== Sfxn1, Sidoreflexin, Mesocricetus auratus [A0A1U7QGA1] ==

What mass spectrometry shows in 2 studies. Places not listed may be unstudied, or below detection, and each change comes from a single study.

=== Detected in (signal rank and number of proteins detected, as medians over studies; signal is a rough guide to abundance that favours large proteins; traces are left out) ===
- inferior colliculus: no. 570 of 5000 (1 study)
- BHK-21 cells: no. 1200 of 7000 (1 study)

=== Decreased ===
- 4 °C cold exposure vs 37 °C, in hamster BHK-21 fibroblast cells: 1.4x (n=4)